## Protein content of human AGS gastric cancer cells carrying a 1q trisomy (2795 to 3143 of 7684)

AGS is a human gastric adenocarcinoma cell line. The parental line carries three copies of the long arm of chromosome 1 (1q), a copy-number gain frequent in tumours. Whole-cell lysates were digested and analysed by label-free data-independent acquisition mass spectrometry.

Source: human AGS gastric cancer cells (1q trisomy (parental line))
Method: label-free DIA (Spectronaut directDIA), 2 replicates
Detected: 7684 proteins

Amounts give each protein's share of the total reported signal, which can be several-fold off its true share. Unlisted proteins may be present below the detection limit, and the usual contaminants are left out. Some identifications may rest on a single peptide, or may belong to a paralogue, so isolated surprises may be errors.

2795. CZIB (CXXC motif containing zinc binding protein) [Q9NWV4]: 52 ppm
2796. GLMN (Glomulin) [Q92990]: 52 ppm
2797. FAM3C (Protein FAM3C) [Q92520]: 52 ppm
2798. HIP1 (Huntingtin-interacting protein 1) [O00291]: 52 ppm
2799. CNOT9 (CCR4-NOT transcription complex subunit 9) [Q92600]: 52 ppm
2800. CNOT10 (CCR4-NOT transcription complex subunit 10) [Q9H9A5]: 52 ppm
2801. GPKOW (G-patch domain and KOW motifs-containing protein) [Q92917]: 52 ppm
2802. RETREG3 (Reticulophagy regulator 3) [Q86VR2]: 52 ppm
2803. PHAX (Phosphorylated adapter RNA export protein) [Q9H814]: 52 ppm
2804. NDUFS4 (NADH dehydrogenase [ubiquinone] iron-sulfur protein 4, mitochondrial) [O43181]: 52 ppm
2805. PIH1D1 (PIH1 domain-containing protein 1) [Q9NWS0]: 52 ppm
2806. LTV1 (Protein LTV1 homolog) [Q96GA3]: 52 ppm
2807. NOL3 (Nucleolar protein 3) [O60936]: 52 ppm
2808. NDUFB8 (NADH dehydrogenase [ubiquinone] 1 beta subcomplex subunit 8, mitochondrial) [O95169]: 51 ppm
2809. SOCS2 (Suppressor of cytokine signaling 2) [O14508]: 51 ppm
2810. TP53BP1 (TP53-binding protein 1) [Q12888]: 51 ppm
2811. AK6 (Adenylate kinase isoenzyme 6) [Q9Y3D8]: 51 ppm
2812. MANBA (Beta-mannosidase) [O00462]: 51 ppm
2813. METAP2 (Methionine aminopeptidase 2) [P50579]: 51 ppm
2814. SNTB2 (Beta-2-syntrophin) [Q13425]: 51 ppm
2815. SMAP (Small acidic protein) [O00193]: 51 ppm
2816. COMMD4 (COMM domain-containing protein 4) [Q9H0A8]: 51 ppm
2817. POLR1A (DNA-directed RNA polymerase I subunit RPA1) [O95602]: 51 ppm
2818. MSLN (Mesothelin) [Q13421]: 51 ppm
2819. SRXN1 (Sulfiredoxin-1) [Q9BYN0]: 51 ppm
2820. PKMYT1 (Membrane-associated tyrosine- and threonine-specific cdc2-inhibitory kinase) [Q99640]: 51 ppm
2821. DAPK3 (Death-associated protein kinase 3) [O43293]: 51 ppm
2822. MICALL1 (MICAL-like protein 1) [Q8N3F8]: 51 ppm
2823. EMC3 (ER membrane protein complex subunit 3) [Q9P0I2]: 51 ppm
2824. PCDH11X/PCDH11Y (Protocadherin-11 X-linked) [Q9BZA7]: 51 ppm
2825. PRCP (Lysosomal Pro-X carboxypeptidase) [P42785]: 51 ppm
2826. PWP1 (Periodic tryptophan protein 1 homolog) [Q13610]: 51 ppm
2827. ARHGEF7 (Rho guanine nucleotide exchange factor 7) [Q14155]: 51 ppm
2828. DYNLT1 (Dynein light chain Tctex-type 1) [P63172]: 51 ppm
2829. SUPT5H (Transcription elongation factor SPT5) [O00267]: 51 ppm
2830. TRAPPC1 (Trafficking protein particle complex subunit 1) [Q9Y5R8]: 51 ppm
2831. MAP7D1 (MAP7 domain-containing protein 1) [Q3KQU3]: 51 ppm
2832. MRPS26 (Small ribosomal subunit protein mS26) [Q9BYN8]: 51 ppm
2833. SEC62 (Translocation protein SEC62) [Q99442]: 51 ppm
2834. URM1 (Ubiquitin-related modifier 1) [Q9BTM9]: 51 ppm
2835. CHD8 (Chromodomain-helicase-DNA-binding protein 8) [Q9HCK8]: 51 ppm
2836. ELP1 (Elongator complex protein 1) [O95163]: 51 ppm
2837. TRMT1L (tRNA (guanine(27)-N(2))-dimethyltransferase) [Q7Z2T5]: 51 ppm
2838. MFAP1 (Microfibrillar-associated protein 1) [P55081]: 51 ppm
2839. WDR46 (WD repeat-containing protein 46) [O15213]: 51 ppm
2840. TUBGCP3 (Gamma-tubulin complex component 3) [Q96CW5]: 51 ppm
2841. ATP6V1D (V-type proton ATPase subunit D) [Q9Y5K8]: 51 ppm
2842. DHFR (Dihydrofolate reductase) [P00374]: 51 ppm
2843. NCBP2 (Nuclear cap-binding protein subunit 2) [P52298]: 51 ppm
2844. DPP9 (Dipeptidyl peptidase 9) [Q86TI2]: 51 ppm
2845. LRRC1 (Leucine-rich repeat-containing protein 1) [Q9BTT6]: 51 ppm
2846. OGFOD1 (Prolyl 3-hydroxylase OGFOD1) [Q8N543]: 50 ppm
2847. HARS2 (Histidine--tRNA ligase, mitochondrial) [P49590]: 50 ppm
2848. GOLT1B (Vesicle transport protein GOT1B) [Q9Y3E0]: 50 ppm
2849. SNTB1 (Beta-1-syntrophin) [Q13884]: 50 ppm
2850. BDH1 (D-beta-hydroxybutyrate dehydrogenase, mitochondrial) [Q02338]: 50 ppm
2851. CTSC (Dipeptidyl peptidase 1) [P53634]: 50 ppm
2852. BCL2L13 (Bcl-2-like protein 13) [Q9BXK5]: 50 ppm
2853. UBE2R2 (Ubiquitin-conjugating enzyme E2 R2) [Q712K3]: 50 ppm
2854. LCLAT1 (Lysocardiolipin acyltransferase 1) [Q6UWP7]: 50 ppm
2855. STIM1 (Stromal interaction molecule 1) [Q13586]: 50 ppm
2856. PURA (Transcriptional activator protein Pur-alpha) [Q00577]: 50 ppm
2857. ALKBH5 (RNA demethylase ALKBH5) [Q6P6C2]: 50 ppm
2858. RTKN (Rhotekin) [Q9BST9]: 50 ppm
2859. NDUFA11 (NADH dehydrogenase [ubiquinone] 1 alpha subcomplex subunit 11) [Q86Y39]: 50 ppm
2860. MORF4L2 (Mortality factor 4-like protein 2) [Q15014]: 50 ppm
2861. RANBP9 (Ran-binding protein 9) [Q96S59]: 50 ppm
2862. MYD88 (Myeloid differentiation primary response protein MyD88) [Q99836]: 50 ppm
2863. KIAA2013 (Uncharacterized protein KIAA2013) [Q8IYS2]: 50 ppm
2864. GCC2 (GRIP and coiled-coil domain-containing protein 2) [Q8IWJ2]: 50 ppm
2865. PREB (Guanine nucleotide-exchange factor SEC12) [Q9HCU5]: 50 ppm
2866. PRKAR2A (cAMP-dependent protein kinase type II-alpha regulatory subunit) [P13861]: 50 ppm
2867. SPRYD4 (SPRY domain-containing protein 4) [Q8WW59]: 50 ppm
2868. CD46 (Membrane cofactor protein) [P15529]: 50 ppm
2869. RABEP2 (Rab GTPase-binding effector protein 2) [Q9H5N1]: 50 ppm
2870. DDX20 (Probable ATP-dependent RNA helicase DDX20) [Q9UHI6]: 50 ppm
2871. RAI1 (Retinoic acid-induced protein 1) [Q7Z5J4]: 50 ppm
2872. NOC2L (Nucleolar complex protein 2 homolog) [Q9Y3T9]: 50 ppm
2873. ANKRD36/ANKRD36C/ANKRD36B (Ankyrin repeat domain-containing protein 36A) [A6QL64]: 49 ppm
2874. PPIH (Peptidyl-prolyl cis-trans isomerase H) [O43447]: 49 ppm
2875. LRWD1 (Leucine-rich repeat and WD repeat-containing protein 1) [Q9UFC0]: 49 ppm
2876. FUCA2 (Plasma alpha-L-fucosidase) [Q9BTY2]: 49 ppm
2877. TRIR (Telomerase RNA component interacting RNase) [Q9BQ61]: 49 ppm
2878. HK1 (Hexokinase-1) [P19367]: 49 ppm
2879. CEP43 (Centrosomal protein 43) [O95684]: 49 ppm
2880. GPN1 (GPN-loop GTPase 1) [Q9HCN4]: 49 ppm
2881. MRPS31 (Small ribosomal subunit protein mS31) [Q92665]: 49 ppm
2882. IGF2R (Cation-independent mannose-6-phosphate receptor) [P11717]: 49 ppm
2883. SHMT1 (Serine hydroxymethyltransferase, cytosolic) [P34896]: 49 ppm
2884. CHID1 (Chitinase domain-containing protein 1) [Q9BWS9]: 49 ppm
2885. OSBPL3 (Oxysterol-binding protein-related protein 3) [Q9H4L5]: 49 ppm
2886. PKN2 (Serine/threonine-protein kinase N2) [Q16513]: 49 ppm
2887. ARL8B (ADP-ribosylation factor-like protein 8B) [Q9NVJ2]: 49 ppm
2888. LMF2 (Lipase maturation factor 2) [Q9BU23]: 49 ppm
2889. SEC63 (Translocation protein SEC63 homolog) [Q9UGP8]: 49 ppm
2890. CSNK2A2 (Casein kinase II subunit alpha') [P19784]: 49 ppm
2891. ANLN (Anillin) [Q9NQW6]: 49 ppm
2892. SCYL1 (N-terminal kinase-like protein) [Q96KG9]: 49 ppm
2893. PFAS (Phosphoribosylformylglycinamidine synthase) [O15067]: 49 ppm
2894. L2HGDH (L-2-hydroxyglutarate dehydrogenase, mitochondrial) [Q9H9P8]: 49 ppm
2895. OASL (2'-5'-oligoadenylate synthase-like protein) [Q15646]: 49 ppm
2896. STX5 (Syntaxin-5) [Q13190]: 49 ppm
2897. CWC15 (Spliceosome-associated protein CWC15 homolog) [Q9P013]: 49 ppm
2898. MRPL52 (Large ribosomal subunit protein mL52) [Q86TS9]: 49 ppm
2899. MSI2 (RNA-binding protein Musashi homolog 2) [Q96DH6]: 49 ppm
2900. COL4A2 (Collagen alpha-2(IV) chain) [P08572]: 49 ppm
2901. NUP58 (Nucleoporin p58/p45) [Q9BVL2]: 49 ppm
2902. SLC27A2 (Long-chain fatty acid transport protein 2) [O14975]: 49 ppm
2903. TSEN34 (tRNA-splicing endonuclease subunit Sen34) [Q9BSV6]: 49 ppm
2904. LEO1 (RNA polymerase-associated protein LEO1) [Q8WVC0]: 49 ppm
2905. SLC30A7 (Zinc transporter 7) [Q8NEW0]: 48 ppm
2906. GNL2 (Nucleolar GTP-binding protein 2) [Q13823]: 48 ppm
2907. NFYB (Nuclear transcription factor Y subunit beta) [P25208]: 48 ppm
2908. EDC3 (Enhancer of mRNA-decapping protein 3) [Q96F86]: 48 ppm
2909. NFS1 (Cysteine desulfurase) [Q9Y697]: 48 ppm
2910. MOXD1 (DBH-like monooxygenase protein 1) [Q6UVY6]: 48 ppm
2911. LUZP1 (Leucine zipper protein 1) [Q86V48]: 48 ppm
2912. RPP25 (Ribonuclease P protein subunit p25) [Q9BUL9]: 48 ppm
2913. CUL5 (Cullin-5) [Q93034]: 48 ppm
2914. ABLIM1 (Actin-binding LIM protein 1) [O14639]: 48 ppm
2915. NDUFAF2 (NADH dehydrogenase [ubiquinone] 1 alpha subcomplex assembly factor 2) [Q8N183]: 48 ppm
2916. DIDO1 (Death-inducer obliterator 1) [Q9BTC0]: 48 ppm
2917. STX3 (Syntaxin-3) [Q13277]: 48 ppm
2918. SIDT2 (SID1 transmembrane family member 2) [Q8NBJ9]: 48 ppm
2919. CEP170B (Centrosomal protein of 170 kDa protein B) [Q9Y4F5]: 48 ppm
2920. PTGES (Prostaglandin E synthase) [O14684]: 48 ppm
2921. C12orf57 (Protein C10) [Q99622]: 48 ppm
2922. EXOC6 (Exocyst complex component 6) [Q8TAG9]: 48 ppm
2923. LYN (Tyrosine-protein kinase Lyn) [P07948]: 48 ppm
2924. ACSS2 (Acetyl-coenzyme A synthetase, cytoplasmic) [Q9NR19]: 48 ppm
2925. LSG1 (Large subunit GTPase 1 homolog) [Q9H089]: 48 ppm
2926. EIF2B2 (Translation initiation factor eIF2B subunit beta) [P49770]: 48 ppm
2927. IMP3 (U3 small nucleolar ribonucleoprotein protein IMP3) [Q9NV31]: 48 ppm
2928. RNF20 (E3 ubiquitin-protein ligase BRE1A) [Q5VTR2]: 48 ppm
2929. TMED2 (Transmembrane emp24 domain-containing protein 2) [Q15363]: 48 ppm
2930. MIA3 (Transport and Golgi organization protein 1 homolog) [Q5JRA6]: 48 ppm
2931. DNAJC11 (DnaJ homolog subfamily C member 11) [Q9NVH1]: 48 ppm
2932. COA6 (Cytochrome c oxidase assembly factor 6 homolog) [Q5JTJ3]: 48 ppm
2933. CNOT2 (CCR4-NOT transcription complex subunit 2) [Q9NZN8]: 48 ppm
2934. MRPL3 (Large ribosomal subunit protein uL3m) [P09001]: 48 ppm
2935. CELF1 (CUGBP Elav-like family member 1) [Q92879]: 48 ppm
2936. VAMP2 (Vesicle-associated membrane protein 2) [P63027]: 48 ppm
2937. RBMS2 (RNA-binding motif, single-stranded-interacting protein 2) [Q15434]: 48 ppm
2938. ARRB1 (Beta-arrestin-1) [P49407]: 47 ppm
2939. DTD1 (D-aminoacyl-tRNA deacylase 1) [Q8TEA8]: 47 ppm
2940. GNAQ (Guanine nucleotide-binding protein G(q) subunit alpha) [P50148]: 47 ppm
2941. SLX9 (Ribosome biogenesis protein SLX9 homolog) [Q9NSI2]: 47 ppm
2942. ABCC4 (ATP-binding cassette sub-family C member 4) [O15439]: 47 ppm
2943. ZNF428 (Zinc finger protein 428) [Q96B54]: 47 ppm
2944. TUBGCP2 (Gamma-tubulin complex component 2) [Q9BSJ2]: 47 ppm
2945. PATL1 (Protein PAT1 homolog 1) [Q86TB9]: 47 ppm
2946. AAGAB (Alpha- and gamma-adaptin-binding protein p34) [Q6PD74]: 47 ppm
2947. AAK1 (AP2-associated protein kinase 1) [Q2M2I8]: 47 ppm
2948. EIF1AX (Eukaryotic translation initiation factor 1A, X-chromosomal) [P47813]: 47 ppm
2949. HERC4 (Probable E3 ubiquitin-protein ligase HERC4) [Q5GLZ8]: 47 ppm
2950. PCM1 (Pericentriolar material 1 protein) [Q15154]: 47 ppm
2951. IBA57 (Iron-sulfur cluster assembly factor IBA57, mitochondrial) [Q5T440]: 47 ppm
2952. LSM1 (U6 snRNA-associated Sm-like protein LSm1) [O15116]: 47 ppm
2953. RAB4B (Ras-related protein Rab-4B) [P61018]: 47 ppm
2954. NOP14 (Nucleolar protein 14) [P78316]: 47 ppm
2955. MRPL55 (Large ribosomal subunit protein mL55) [Q7Z7F7]: 47 ppm
2956. FYTTD1 (UAP56-interacting factor) [Q96QD9]: 47 ppm
2957. MOB2 (MOB kinase activator 2) [Q70IA6]: 47 ppm
2958. SMG9 (Nonsense-mediated mRNA decay factor SMG9) [Q9H0W8]: 47 ppm
2959. POGZ (Pogo transposable element with ZNF domain) [Q7Z3K3]: 47 ppm
2960. THYN1 (Thymocyte nuclear protein 1) [Q9P016]: 47 ppm
2961. PSMD10 (26S proteasome non-ATPase regulatory subunit 10) [O75832]: 47 ppm
2962. EPS15 (Epidermal growth factor receptor substrate 15) [P42566]: 47 ppm
2963. OPA1 (Dynamin-like GTPase OPA1, mitochondrial) [O60313]: 47 ppm
2964. SNX17 (Sorting nexin-17) [Q15036]: 47 ppm
2965. MFF (Mitochondrial fission factor) [Q9GZY8]: 47 ppm
2966. MCCC2 (Methylcrotonoyl-CoA carboxylase beta chain, mitochondrial) [Q9HCC0]: 47 ppm
2967. TOR1A (Torsin-1A) [O14656]: 47 ppm
2968. LAGE3 (EKC/KEOPS complex subunit LAGE3) [Q14657]: 47 ppm
2969. WDR75 (WD repeat-containing protein 75) [Q8IWA0]: 47 ppm
2970. NPM3 (Nucleoplasmin-3) [O75607]: 47 ppm
2971. PPIL4 (Peptidyl-prolyl cis-trans isomerase-like 4) [Q8WUA2]: 47 ppm
2972. TRMT61A (tRNA (adenine(58)-N(1))-methyltransferase catalytic subunit TRMT61A) [Q96FX7]: 47 ppm
2973. TTC38 (Tetratricopeptide repeat protein 38) [Q5R3I4]: 47 ppm
2974. ERAP1 (Endoplasmic reticulum aminopeptidase 1) [Q9NZ08]: 47 ppm
2975. CCDC43 (Coiled-coil domain-containing protein 43) [Q96MW1]: 47 ppm
2976. NDUFAF4 (NADH dehydrogenase [ubiquinone] 1 alpha subcomplex assembly factor 4) [Q9P032]: 47 ppm
2977. TNS4 (Tensin-4) [Q8IZW8]: 47 ppm
2978. CHMP4C (Charged multivesicular body protein 4c) [Q96CF2]: 47 ppm
2979. QTRT1 (Queuine tRNA-ribosyltransferase catalytic subunit 1) [Q9BXR0]: 47 ppm
2980. CENPV (Centromere protein V) [Q7Z7K6]: 46 ppm
2981. DIMT1 (Dimethyladenosine transferase) [Q9UNQ2]: 46 ppm
2982. CASP8 (Caspase-8) [Q14790]: 46 ppm
2983. TBCD (Tubulin-specific chaperone D) [Q9BTW9]: 46 ppm
2984. DDX52 (Probable ATP-dependent RNA helicase DDX52) [Q9Y2R4]: 46 ppm
2985. SCAF1 (Splicing factor, arginine/serine-rich 19) [Q9H7N4]: 46 ppm
2986. GTF2B (Transcription initiation factor IIB) [Q00403]: 46 ppm
2987. FHL3 (Four and a half LIM domains protein 3) [Q13643]: 46 ppm
2988. RBM28 (RNA-binding protein 28) [Q9NW13]: 46 ppm
2989. DLGAP4 (Disks large-associated protein 4) [Q9Y2H0]: 46 ppm
2990. C1orf198 (Uncharacterized protein C1orf198) [Q9H425]: 46 ppm
2991. SMAP1 (Stromal membrane-associated protein 1) [Q8IYB5]: 46 ppm
2992. UBQLN4 (Ubiquilin-4) [Q9NRR5]: 46 ppm
2993. ANAPC1 (Anaphase-promoting complex subunit 1) [Q9H1A4]: 46 ppm
2994. WDR74 (WD repeat-containing protein 74) [Q6RFH5]: 46 ppm
2995. MPZL1 (Myelin protein zero-like protein 1) [O95297]: 46 ppm
2996. ARFGEF2 (Brefeldin A-inhibited guanine nucleotide-exchange protein 2) [Q9Y6D5]: 46 ppm
2997. PRKACA (cAMP-dependent protein kinase catalytic subunit alpha) [P17612]: 46 ppm
2998. CTH (Cystathionine gamma-lyase) [P32929]: 46 ppm
2999. ERGIC1 (Endoplasmic reticulum-Golgi intermediate compartment protein 1) [Q969X5]: 46 ppm
3000. EXOC5 (Exocyst complex component 5) [O00471]: 46 ppm
3001. RBBP9 (Serine hydrolase RBBP9) [O75884]: 46 ppm
3002. IFIT3 (Interferon-induced protein with tetratricopeptide repeats 3) [O14879]: 46 ppm
3003. SAAL1 (Protein SAAL1) [Q96ER3]: 46 ppm
3004. DUSP12 (Dual specificity protein phosphatase 12) [Q9UNI6]: 46 ppm
3005. TPX2 (Targeting protein for Xklp2) [Q9ULW0]: 46 ppm
3006. ITSN1 (Intersectin-1) [Q15811]: 46 ppm
3007. FBXO22 (F-box only protein 22) [Q8NEZ5]: 46 ppm
3008. PSMG2 (Proteasome assembly chaperone 2) [Q969U7]: 46 ppm
3009. USP8 (Ubiquitin carboxyl-terminal hydrolase 8) [P40818]: 46 ppm
3010. SPAG7 (Sperm-associated antigen 7) [O75391]: 46 ppm
3011. AKT1 (RAC-alpha serine/threonine-protein kinase) [P31749]: 46 ppm
3012. PRPF38B (Pre-mRNA-splicing factor 38B) [Q5VTL8]: 46 ppm
3013. TFCP2 (Alpha-globin transcription factor CP2) [Q12800]: 46 ppm
3014. SDAD1 (Protein SDA1 homolog) [Q9NVU7]: 46 ppm
3015. BAG5 (BAG family molecular chaperone regulator 5) [Q9UL15]: 46 ppm
3016. MRPS35 (Small ribosomal subunit protein mS35) [P82673]: 46 ppm
3017. GCLC (Glutamate--cysteine ligase catalytic subunit) [P48506]: 46 ppm
3018. EMC8 (ER membrane protein complex subunit 8) [O43402]: 46 ppm
3019. CGGBP1 (CGG triplet repeat-binding protein 1) [Q9UFW8]: 46 ppm
3020. FAT1 (Protocadherin Fat 1) [Q14517]: 46 ppm
3021. MRPL1 (Large ribosomal subunit protein uL1m) [Q9BYD6]: 46 ppm
3022. FBXL18 (F-box/LRR-repeat protein 18) [Q96ME1]: 46 ppm
3023. ATP13A1 (Endoplasmic reticulum transmembrane helix translocase) [Q9HD20]: 46 ppm
3024. CORO7 (Coronin-7) [P57737]: 46 ppm
3025. DHPS (Deoxyhypusine synthase) [P49366]: 45 ppm
3026. LAS1L (Ribosomal biogenesis protein LAS1L) [Q9Y4W2]: 45 ppm
3027. ESF1 (ESF1 homolog) [Q9H501]: 45 ppm
3028. DYNLL2 (Dynein light chain 2, cytoplasmic) [Q96FJ2]: 45 ppm
3029. TBCE (Tubulin-specific chaperone E) [Q15813]: 45 ppm
3030. ECI2 (Enoyl-CoA delta isomerase 2) [O75521]: 45 ppm
3031. TMED4 (Transmembrane emp24 domain-containing protein 4) [Q7Z7H5]: 45 ppm
3032. RABL3 (Rab-like protein 3) [Q5HYI8]: 45 ppm
3033. CIAO2B (Cytosolic iron-sulfur assembly component 2B) [Q9Y3D0]: 45 ppm
3034. ACY1 (Aminoacylase-1) [Q03154]: 45 ppm
3035. TAF4 (Transcription initiation factor TFIID subunit 4) [O00268]: 45 ppm
3036. PUS7 (Pseudouridylate synthase 7 homolog) [Q96PZ0]: 45 ppm
3037. CDIPT (CDP-diacylglycerol--inositol 3-phosphatidyltransferase) [O14735]: 45 ppm
3038. TMEM41A (Transmembrane protein 41A) [Q96HV5]: 45 ppm
3039. SPEN (Msx2-interacting protein) [Q96T58]: 45 ppm
3040. MDK (Midkine) [P21741]: 45 ppm
3041. EPS8L2 (Epidermal growth factor receptor kinase substrate 8-like protein 2) [Q9H6S3]: 45 ppm
3042. PUS1 (Pseudouridylate synthase 1 homolog) [Q9Y606]: 45 ppm
3043. SHKBP1 (SH3KBP1-binding protein 1) [Q8TBC3]: 45 ppm
3044. GTPBP1 (GTP-binding protein 1) [O00178]: 45 ppm
3045. TSSC4 (U5 small nuclear ribonucleoprotein TSSC4) [Q9Y5U2]: 45 ppm
3046. MAK16 (Protein MAK16 homolog) [Q9BXY0]: 45 ppm
3047. SLC17A5 (Sialin) [Q9NRA2]: 45 ppm
3048. PARVA (Alpha-parvin) [Q9NVD7]: 45 ppm
3049. PTRH2 (Peptidyl-tRNA hydrolase 2, mitochondrial) [Q9Y3E5]: 45 ppm
3050. TAP1 (Antigen peptide transporter 1) [Q03518]: 45 ppm
3051. BDH2 (Dehydrogenase/reductase SDR family member 6) [Q9BUT1]: 45 ppm
3052. TEX264 (Testis-expressed protein 264) [Q9Y6I9]: 45 ppm
3053. PMF1 (Polyamine-modulated factor 1) [Q6P1K2]: 45 ppm
3054. CKS2 (Cyclin-dependent kinases regulatory subunit 2) [P33552]: 45 ppm
3055. FTO (Alpha-ketoglutarate-dependent dioxygenase FTO) [Q9C0B1]: 45 ppm
3056. FUCA1 (Tissue alpha-L-fucosidase) [P04066]: 45 ppm
3057. HLA-B (HLA class I histocompatibility antigen, B alpha chain) [P01889]: 45 ppm
3058. NUDCD3 (NudC domain-containing protein 3) [Q8IVD9]: 45 ppm
3059. VKORC1 (Vitamin K epoxide reductase complex subunit 1) [Q9BQB6]: 45 ppm
3060. MRPS18B (Small ribosomal subunit protein mS40) [Q9Y676]: 45 ppm
3061. REPS1 (RalBP1-associated Eps domain-containing protein 1) [Q96D71]: 45 ppm
3062. LPCAT3 (Lysophospholipid acyltransferase 5) [Q6P1A2]: 45 ppm
3063. SEL1L (Protein sel-1 homolog 1) [Q9UBV2]: 45 ppm
3064. COG4 (Conserved oligomeric Golgi complex subunit 4) [Q9H9E3]: 45 ppm
3065. USP33 (Ubiquitin carboxyl-terminal hydrolase 33) [Q8TEY7]: 45 ppm
3066. PRCC (Proline-rich protein PRCC) [Q92733]: 45 ppm
3067. AIDA (Axin interactor, dorsalization-associated protein) [Q96BJ3]: 45 ppm
3068. EXOSC1 (Exosome complex component CSL4) [Q9Y3B2]: 44 ppm
3069. ISOC2 (Isochorismatase domain-containing protein 2) [Q96AB3]: 44 ppm
3070. SRSF4 (Serine/arginine-rich splicing factor 4) [Q08170]: 44 ppm
3071. SMARCAD1 (SWI/SNF-related matrix-associated actin-dependent regulator of chromatin subfamily A containing DEAD/H box 1) [Q9H4L7]: 44 ppm
3072. PAK4 (Serine/threonine-protein kinase PAK 4) [O96013]: 44 ppm
3073. EIF2B3 (Translation initiation factor eIF2B subunit gamma) [Q9NR50]: 44 ppm
3074. MST1R (Macrophage-stimulating protein receptor) [Q04912]: 44 ppm
3075. PLK1 (Serine/threonine-protein kinase PLK1) [P53350]: 44 ppm
3076. BLOC1S6 (Biogenesis of lysosome-related organelles complex 1 subunit 6) [Q9UL45]: 44 ppm
3077. DHX37 (Probable ATP-dependent RNA helicase DHX37) [Q8IY37]: 44 ppm
3078. SMN1 (Survival motor neuron protein) [Q16637]: 44 ppm
3079. CFAP20 (Cilia- and flagella-associated protein 20) [Q9Y6A4]: 44 ppm
3080. HPS6 (BLOC-2 complex member HPS6) [Q86YV9]: 44 ppm
3081. TFB1M (Dimethyladenosine transferase 1, mitochondrial) [Q8WVM0]: 44 ppm
3082. CHRAC1 (Chromatin accessibility complex protein 1) [Q9NRG0]: 44 ppm
3083. CDK13 (Cyclin-dependent kinase 13) [Q14004]: 44 ppm
3084. NLE1 (Notchless protein homolog 1) [Q9NVX2]: 44 ppm
3085. TCAF1 (TRPM8 channel-associated factor 1) [Q9Y4C2]: 44 ppm
3086. TESC (Calcineurin B homologous protein 3) [Q96BS2]: 44 ppm
3087. RBM34 (RNA-binding protein 34) [P42696]: 44 ppm
3088. HRAS (GTPase HRas) [P01112]: 44 ppm
3089. DIS3L2 (DIS3-like exonuclease 2) [Q8IYB7]: 44 ppm
3090. ERAL1 (GTPase Era, mitochondrial) [O75616]: 44 ppm
3091. STK38 (Serine/threonine-protein kinase 38) [Q15208]: 44 ppm
3092. OPA3 (Optic atrophy 3 protein) [Q9H6K4]: 44 ppm
3093. ARID1A (AT-rich interactive domain-containing protein 1A) [O14497]: 44 ppm
3094. PPIL2 (RING-type E3 ubiquitin-protein ligase PPIL2) [Q13356]: 44 ppm
3095. RPL36AL (Ribosomal protein eL42-like) [Q969Q0]: 44 ppm
3096. RPP38 (Ribonuclease P protein subunit p38) [P78345]: 44 ppm
3097. P4HA1 (Prolyl 4-hydroxylase subunit alpha-1) [P13674]: 44 ppm
3098. LAMB2 (Laminin subunit beta-2) [P55268]: 44 ppm
3099. TRIM24 (Transcription intermediary factor 1-alpha) [O15164]: 44 ppm
3100. URI1 (Unconventional prefoldin RPB5 interactor 1) [O94763]: 44 ppm
3101. FTH1 (Ferritin heavy chain) [P02794]: 44 ppm
3102. BAIAP2L1 (BAR/IMD domain-containing adapter protein 2-like 1) [Q9UHR4]: 44 ppm
3103. EIF2D (Eukaryotic translation initiation factor 2D) [P41214]: 44 ppm
3104. MNAT1 (CDK-activating kinase assembly factor MAT1) [P51948]: 44 ppm
3105. ARHGAP17 (Rho GTPase-activating protein 17) [Q68EM7]: 44 ppm
3106. MEPCE (7SK snRNA methylphosphate capping enzyme) [Q7L2J0]: 44 ppm
3107. BRD4 (Bromodomain-containing protein 4) [O60885]: 44 ppm
3108. XPOT (Exportin-T) [O43592]: 44 ppm
3109. ARMC8 (Armadillo repeat-containing protein 8) [Q8IUR7]: 44 ppm
3110. SETD7 (Histone-lysine N-methyltransferase SETD7) [Q8WTS6]: 44 ppm
3111. TMEM63A (Mechanosensitive cation channel TMEM63A) [O94886]: 44 ppm
3112. ANKFY1 (Rabankyrin-5) [Q9P2R3]: 44 ppm
3113. GCSH (Glycine cleavage system H protein, mitochondrial) [P23434]: 44 ppm
3114. MMTAG2 (Multiple myeloma tumor-associated protein 2) [Q9BU76]: 44 ppm
3115. THUMPD3 (tRNA (guanine(6)-N(2))-methyltransferase THUMP3) [Q9BV44]: 44 ppm
3116. VAMP7 (Vesicle-associated membrane protein 7) [P51809]: 43 ppm
3117. RTF2 (Replication termination factor 2) [Q9BY42]: 43 ppm
3118. HUWE1 (E3 ubiquitin-protein ligase HUWE1) [Q7Z6Z7]: 43 ppm
3119. MIPEP (Mitochondrial intermediate peptidase) [Q99797]: 43 ppm
3120. PHC1 (Polyhomeotic-like protein 1) [P78364]: 43 ppm
3121. C19orf25 (UPF0449 protein C19orf25) [Q9UFG5]: 43 ppm
3122. NOL10 (Nucleolar protein 10) [Q9BSC4]: 43 ppm
3123. PACS1 (Phosphofurin acidic cluster sorting protein 1) [Q6VY07]: 43 ppm
3124. RBM22 (Pre-mRNA-splicing factor RBM22) [Q9NW64]: 43 ppm
3125. UTP18 (U3 small nucleolar RNA-associated protein 18 homolog) [Q9Y5J1]: 43 ppm
3126. UFSP2 (Ufm1-specific protease 2) [Q9NUQ7]: 43 ppm
3127. FDX1 (Adrenodoxin, mitochondrial) [P10109]: 43 ppm
3128. PPP1R10 (Serine/threonine-protein phosphatase 1 regulatory subunit 10) [Q96QC0]: 43 ppm
3129. TIMM8A (Mitochondrial import inner membrane translocase subunit Tim8 A) [O60220]: 43 ppm
3130. UBAP1 (Ubiquitin-associated protein 1) [Q9NZ09]: 43 ppm
3131. GIT1 (ARF GTPase-activating protein GIT1) [Q9Y2X7]: 43 ppm
3132. EXOSC5 (Exosome complex component RRP46) [Q9NQT4]: 43 ppm
3133. VRK3 (Serine/threonine-protein kinase VRK3) [Q8IV63]: 43 ppm
3134. BRK1 (Protein BRICK1) [Q8WUW1]: 43 ppm
3135. CSNK1G3 (Casein kinase I isoform gamma-3) [Q9Y6M4]: 43 ppm
3136. CDH17 (Cadherin-17) [Q12864]: 43 ppm
3137. C1orf52 (UPF0690 protein C1orf52) [Q8N6N3]: 43 ppm
3138. STX12 (Syntaxin-12) [Q86Y82]: 43 ppm
3139. MPC2 (Mitochondrial pyruvate carrier 2) [O95563]: 43 ppm
3140. BUB1B (Mitotic checkpoint serine/threonine-protein kinase BUB1 beta) [O60566]: 43 ppm
3141. CYP11B2 (Cytochrome P450 11B2, mitochondrial) [P19099]: 43 ppm
3142. PDZD11 (PDZ domain-containing protein 11) [Q5EBL8]: 43 ppm
3143. C1GALT1C1 (C1GALT1-specific chaperone 1) [Q96EU7]: 43 ppm